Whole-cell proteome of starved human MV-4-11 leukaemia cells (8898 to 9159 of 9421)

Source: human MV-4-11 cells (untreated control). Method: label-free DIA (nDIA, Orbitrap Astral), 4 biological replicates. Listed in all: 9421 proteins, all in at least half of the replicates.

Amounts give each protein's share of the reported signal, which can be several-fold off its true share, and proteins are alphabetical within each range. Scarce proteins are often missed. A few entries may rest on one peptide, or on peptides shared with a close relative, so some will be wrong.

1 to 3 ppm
* ABTB1 – Ankyrin repeat and BTB/POZ domain-containing protein 1
* ANKRD13C – Ankyrin repeat domain-containing protein 13C
* APBA2 – Amyloid-beta A4 precursor protein-binding family A member 2
* ATF7IP2 – Activating transcription factor 7-interacting protein 2
* ATG16L2 – Protein Atg16l2
* ATPSCKMT – ATP synthase subunit C lysine N-methyltransferase
* AXIN1 – Axin-1
* BDP1 – Transcription factor TFIIIB component B'' homolog
* BICRAL – BRD4-interacting chromatin-remodeling complex-associated protein-like
* BORA – Protein aurora borealis
* C14orf93 – Uncharacterized protein C14orf93
* C1orf159 – Uncharacterized protein C1orf159
* C2CD2 – C2 domain-containing protein 2
* C4orf46 – Renal cancer differentiation gene 1 protein
* CCDC138 – Coiled-coil domain-containing protein 138
* CCDC14 – Coiled-coil domain-containing protein 14
* CCDC82 – Coiled-coil domain-containing protein 82
* CCNA1 – Cyclin-A1
* CCNG1 – Cyclin-G1
* CCNQ – Cyclin-Q
* CEP162 – Centrosomal protein of 162 kDa
* CFAP97 – Cilia- and flagella-associated protein 97
* CHCT1 – CHD1 helical C-terminal domain containing protein 1
* CIBAR1 – CBY1-interacting BAR domain-containing protein 1
* CITED2 – Cbp/p300-interacting transactivator 2
* COA5 – Cytochrome c oxidase assembly factor 5
* COPZ2 – Coatomer subunit zeta-2
* CPEB4 – Cytoplasmic polyadenylation element-binding protein 4
* CTDSP2 – Carboxy-terminal domain RNA polymerase II polypeptide A small phosphatase 2
* CYP1A1 – Cytochrome P450 1A1
* CYTH3 – Cytohesin-3
* DCAF17 – DDB1- and CUL4-associated factor 17
* DCBLD1 – Discoidin, CUB and LCCL domain-containing protein 1
* DCLK2 – Serine/threonine-protein kinase DCLK2
* DDC – Aromatic-L-amino-acid decarboxylase
* DEPDC1B – DEP domain-containing protein 1B
* DET1 – DET1 homolog
* DGCR2 – Integral membrane protein DGCR2/IDD
* DGKH – Diacylglycerol kinase eta
* DUS4L – tRNA-dihydrouridine(20a/20b) synthase [NAD(P)+]-like
* DYNLT3 – Dynein light chain Tctex-type 3
* EEF2KMT – Protein-lysine N-methyltransferase EEF2KMT
* ERCC8 – DNA excision repair protein ERCC-8
* ETS1 – Protein C-ets-1
* EURL – Protein EURL homolog
* EXT1 – Exostosin-1
* FAAP24 – Fanconi anemia core complex-associated protein 24
* FAM135A – Protein FAM135A
* FAM174A – Membrane protein FAM174A
* FAM221A – Protein FAM221A
* FAM222B – Protein FAM222B
* FANCM – Fanconi anemia group M protein
* FAS – Tumor necrosis factor receptor superfamily member 6
* FASTK – Fas-activated serine/threonine kinase
* FBXL14 – F-box/LRR-repeat protein 14
* FCER2 – Low affinity immunoglobulin epsilon Fc receptor
* FRAT2 – GSK-3-binding protein FRAT2
* FUZ – Protein fuzzy homolog
* GAREM2 – GRB2-associated and regulator of MAPK protein 2
* GAS8 – Dynein regulatory complex subunit 4
* GATA2 – Endothelial transcription factor GATA-2
* GBP7 – Guanylate-binding protein 7
* GIMAP6 – GTPase IMAP family member 6
* GINM1 – Glycoprotein integral membrane protein 1
* GTDC1 – tRNA-queuosine alpha-mannosyltransferase
* GYPC – Glycophorin-C
* H2BC18/H2BC9 – Histone H2B type 2-F
* HDGFL3 – Hepatoma-derived growth factor-related protein 3
* HIVEP3 – Transcription factor HIVEP3
* HYLS1 – Centriolar and ciliogenesis-associated protein HYLS1
* IDNK – Probable gluconokinase
* IFT22 – Intraflagellar transport protein 22 homolog
* IFT46 – Intraflagellar transport protein 46 homolog
* IL12RB1 – Interleukin-12 receptor subunit beta-1
* IL27RA – Interleukin-27 receptor subunit alpha
* INAVA – Innate immunity activator protein
* INVS – Inversin
* IRF1 – Interferon regulatory factor 1
* IRX5 – Iroquois-class homeodomain protein IRX-5
* JAML – Junctional adhesion molecule-like
* KBTBD6 – Kelch repeat and BTB domain-containing protein 6
* KCNK5 – Potassium channel subfamily K member 5
* KCNK6 – Potassium channel subfamily K member 6
* KCNN3 – Small conductance calcium-activated potassium channel protein 3
* KIZ – Centrosomal protein kizuna
* KMT5A – N-lysine methyltransferase KMT5A
* LCOR – Ligand-dependent corepressor
* LCORL – Ligand-dependent nuclear receptor corepressor-like protein
* LEPROT – Leptin receptor gene-related protein
* LMO2 – Rhombotin-2
* LMO4 – LIM domain transcription factor LMO4
* LRIG2 – Leucine-rich repeats and immunoglobulin-like domains protein 2
* LRRC7 – Leucine-rich repeat-containing protein 7
* LRRCC1 – Leucine-rich repeat and coiled-coil domain-containing protein 1
* LSM11 – U7 snRNA-associated Sm-like protein LSm11
* LYSET – Lysosomal enzyme trafficking factor
* MANBAL – Protein MANBAL
* MARK4 – MAP/microtubule affinity-regulating kinase 4
* MBD6 – Methyl-CpG-binding domain protein 6
* MBNL3 – Muscleblind-like protein 3
* MBOAT1 – Membrane-bound glycerophospholipid O-acyltransferase 1
* METTL18 – Histidine protein methyltransferase 1 homolog
* MFSD14B – Hippocampus abundant transcript-like protein 1
* MINDY2 – Ubiquitin carboxyl-terminal hydrolase MINDY-2
* MMP25 – Matrix metalloproteinase-25
* MPHOSPH9 – M-phase phosphoprotein 9
* MSANTD4 – Myb/SANT-like DNA-binding domain-containing protein 4
* MSH5 – MutS protein homolog 5
* MT1E – Metallothionein-1E
* MT1F – Metallothionein-1F
* MTHFD2L – Bifunctional methylenetetrahydrofolate dehydrogenase/cyclohydrolase 2, mitochondrial
* MTLN – Mitoregulin
* MTURN – Maturin
* MYCN – N-myc proto-oncogene protein
* NAIF1 – Nuclear apoptosis-inducing factor 1
* NAPB – Beta-soluble NSF attachment protein
* NFAM1 – NFAT activation molecule 1
* NFAT5 – Nuclear factor of activated T-cells 5
* NGFR – Tumor necrosis factor receptor superfamily member 16
* NINJ2 – Ninjurin-2
* NIPA2 – Magnesium transporter NIPA2
* NKIRAS1 – NF-kappa-B inhibitor-interacting Ras-like protein 1
* NLRC5 – Protein NLRC5
* NXF2 – Nuclear RNA export factor 2
* OCC1 – Overexpressed in colon carcinoma 1 protein
* ORAI1 – Calcium release-activated calcium channel protein 1
* ORAI3 – Protein orai-3
* OTUD3 – OTU domain-containing protein 3
* PDE1B – Dual specificity calcium/calmodulin-dependent 3',5'-cyclic nucleotide phosphodiesterase 1B
* PDE4A – 3',5'-cyclic-AMP phosphodiesterase 4A
* PER1 – Period circadian protein homolog 1
* PEX11G – Peroxisomal membrane protein 11C
* PEX2 – Peroxisome biogenesis factor 2
* PGBD2 – PiggyBac transposable element-derived protein 2
* PGBD3 – PiggyBac transposable element-derived protein 3
* PHETA1 – Sesquipedalian-1
* PIDD1 – p53-induced death domain-containing protein 1
* PIEZO2 – Piezo-type mechanosensitive ion channel component 2
* PITPNM2 – Membrane-associated phosphatidylinositol transfer protein 2
* PLCD3 – 1-phosphatidylinositol 4,5-bisphosphate phosphodiesterase delta-3
* PLD2 – Phospholipase D2
* PLEKHJ1 – Pleckstrin homology domain-containing family J member 1
* PMAIP1 – Phorbol-12-myristate-13-acetate-induced protein 1
* PPP1R15B – Protein phosphatase 1 regulatory subunit 15B
* PRPH – Peripherin
* PSENEN – Gamma-secretase subunit PEN-2
* PSRC1 – Proline/serine-rich coiled-coil protein 1
* PTP4A3 – Protein tyrosine phosphatase type IVA 3
* PTPRG – Receptor-type tyrosine-protein phosphatase gamma
* RAD52 – DNA repair protein RAD52 homolog
* RASSF7 – Ras association domain-containing protein 7
* RBAK – RB-associated KRAB zinc finger protein
* RBMXL2 – RNA-binding motif protein, X-linked-like-2
* RELT – Tumor necrosis factor receptor superfamily member 19L
* RPGR – X-linked retinitis pigmentosa GTPase regulator
* RPGRIP1L – Protein fantom
* SAYSD1 – SAYSvFN domain-containing protein 1
* SCAND1 – SCAN domain-containing protein 1
* SCMH1 – Polycomb protein SCMH1
* SCUBE1 – Signal peptide, CUB and EGF-like domain-containing protein 1
* SGSM3 – Small G protein signaling modulator 3
* SH2B3 – SH2B adapter protein 3
* SH3RF1 – E3 ubiquitin-protein ligase SH3RF1
* SHB – SH2 domain-containing adapter protein B
* SIGLEC10 – Sialic acid-binding Ig-like lectin 10
* SIGLEC6 – Sialic acid-binding Ig-like lectin 6
* SIRPB2 – Signal-regulatory protein beta-2
* SLC22A4 – Solute carrier family 22 member 4
* SLC25A25 – Mitochondrial adenyl nucleotide antiporter SLC25A25
* SLC2A13 – Proton myo-inositol cotransporter
* SLC36A4 – Neutral amino acid uniporter 4
* SLC46A3 – Lysosomal proton-coupled steroid conjugate and bile acid symporter SLC46A3
* SLC4A8 – Electroneutral sodium bicarbonate exchanger 1
* SLITRK4 – SLIT and NTRK-like protein 4
* SMIM13 – Small integral membrane protein 13
* SMPD3 – Sphingomyelin phosphodiesterase 3
* SMURF2 – E3 ubiquitin-protein ligase SMURF2
* SNAPC5 – snRNA-activating protein complex subunit 5
* SNRNP25 – U11/U12 small nuclear ribonucleoprotein 25 kDa protein
* SNX16 – Sorting nexin-16
* SP4 – Transcription factor Sp4
* SPIRE2 – Protein spire homolog 2
* SPPL3 – Signal peptide peptidase-like 3
* SPSB3 – SPRY domain-containing SOCS box protein 3
* SS18L1 – Calcium-responsive transactivator
* TAF4B – Transcription initiation factor TFIID subunit 4B
* THAP1 – THAP domain-containing protein 1
* TLR1 – Toll-like receptor 1
* TLR9 – Toll-like receptor 9
* TMEM129 – E3 ubiquitin-protein ligase TM129
* TMEM161B – Transmembrane protein 161B
* TMEM17 – Transmembrane protein 17
* TNFRSF10D – Tumor necrosis factor receptor superfamily member 10D
* TRAK2 – Trafficking kinesin-binding protein 2
* TRAM2 – Translocating chain-associated membrane protein 2
* TRIM35 – E3 ubiquitin-protein ligase TRIM35
* TSHZ1 – Teashirt homolog 1
* TSHZ3 – Teashirt homolog 3
* UBL3 – Ubiquitin-like protein 3
* UHMK1 – Serine/threonine-protein kinase Kist
* ULK4 – Serine/threonine-protein kinase ULK4
* VMAC – Vimentin-type intermediate filament-associated coiled-coil protein
* WDR90 – WD repeat-containing protein 90
* WHAMM – WASP homolog-associated protein with actin, membranes and microtubules
* WIPI1 – WD repeat domain phosphoinositide-interacting protein 1
* WWC2 – Protein WWC2
* ZBTB22 – Zinc finger and BTB domain-containing protein 22
* ZBTB37 – Zinc finger and BTB domain-containing protein 37
* ZBTB44 – Zinc finger and BTB domain-containing protein 44
* ZCCHC2 – Zinc finger CCHC domain-containing protein 2
* ZCCHC24 – Zinc finger CCHC domain-containing protein 24
* ZFX – Zinc finger X-chromosomal protein
* ZNF141 – Zinc finger protein 141
* ZNF142 – Zinc finger protein 142
* ZNF174 – Zinc finger protein 174
* ZNF180 – Zinc finger protein 180
* ZNF2 – Zinc finger protein 2
* ZNF226 – Zinc finger protein 226
* ZNF25 – Zinc finger protein 25
* ZNF254 – Zinc finger protein 254
* ZNF264 – Zinc finger protein 264
* ZNF268 – Zinc finger protein 268
* ZNF302 – Zinc finger protein 302
* ZNF333 – Zinc finger protein 333
* ZNF33B – Zinc finger protein 33B
* ZNF341 – Zinc finger protein 341
* ZNF354B – Zinc finger protein 354B
* ZNF395 – Zinc finger protein 395
* ZNF408 – Zinc finger protein 408
* ZNF410 – Zinc finger protein 410
* ZNF420 – Zinc finger protein 420
* ZNF426 – Zinc finger protein 426
* ZNF440 – Zinc finger protein 440
* ZNF445 – Zinc finger protein 445
* ZNF446 – Zinc finger protein 446
* ZNF507 – Zinc finger protein 507
* ZNF529 – Zinc finger protein 529
* ZNF550 – Zinc finger protein 550
* ZNF555 – Zinc finger protein 555
* ZNF557 – Zinc finger protein 557
* ZNF569 – Zinc finger protein 569
* ZNF573 – Zinc finger protein 573
* ZNF584 – Zinc finger protein 584
* ZNF587B – Zinc finger protein 587B
* ZNF624 – Zinc finger protein 624
* ZNF628 – Zinc finger protein 628
* ZNF639 – Zinc finger protein 639
* ZNF652 – Zinc finger protein 652
* ZNF680 – Zinc finger protein 680
* ZNF70 – Zinc finger protein 70
* ZNF700 – Zinc finger protein 700
* ZNF707 – Zinc finger protein 707
* ZNF708 – Zinc finger protein 708
* ZNF709 – Zinc finger protein 709
* ZNF718 – Zinc finger protein 718
* ZNF764 – Zinc finger protein 764
* ZNF772 – Zinc finger protein 772
* ZNF776 – Zinc finger protein 776
* ZNF784 – Zinc finger protein 784
* ZNF805 – Zinc finger protein 805
* ZSWIM3 – Zinc finger SWIM domain-containing protein 3
* ZSWIM9 – Uncharacterized protein ZSWIM9